Citrate lyase subunit beta (citE) in Escherichia coli

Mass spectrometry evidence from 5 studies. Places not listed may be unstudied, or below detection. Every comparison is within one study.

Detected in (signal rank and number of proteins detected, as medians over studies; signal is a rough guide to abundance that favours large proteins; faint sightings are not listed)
cultured cells (Escherichia coli with Eggerthella lenta)  no. 450 of 1300 (1 study)
biofilm  no. 1100 of 2400 (1 study)

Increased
biofilms of Escherichia coli strain Ec223; TMN vs water control: 4.1× (n=4)
biofilms of Escherichia coli strain Ec478; TMN vs water control: 2.8× (n=4)
biofilms of Escherichia coli variant TMN_2 derived from strain Ec1655 vs biofilms of Escherichia coli strain Ec1655; TMN-selected variant TMN_2 vs parental strain, both water controls: 4× (n=4)
Escherichia coli BW25113 cells grown anaerobically in LB with nitrate; tusA deletion vs wild type: quantified only in ΔtusA (n=3)

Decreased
uropathogenic Escherichia coli CFT073 cells grown in MOPS glucose minimal medium; aerobic vs anaerobic growth, wild type: 5300× (n=3)
Escherichia coli ATCC 25922 cells grown in LB to early stationary phase; corramycin (0.125x MIC) vs DMSO: 2.2× (n=4)